Sodium/potassium-transporting ATPase subunit beta (ATP1B3) in Macaca fascicularis

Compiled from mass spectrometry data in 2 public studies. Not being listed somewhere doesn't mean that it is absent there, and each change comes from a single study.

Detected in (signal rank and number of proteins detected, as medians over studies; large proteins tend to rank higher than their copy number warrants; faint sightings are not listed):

- spinal cord — rank 1500 of 5200 (1 study)
- cerebral cortex — rank 1700 of 5300 (1 study)

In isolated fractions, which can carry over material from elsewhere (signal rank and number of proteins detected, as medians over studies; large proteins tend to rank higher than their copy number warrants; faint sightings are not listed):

- cerebral cortex, synaptosomes — rank 1100 of 7900 (1 study)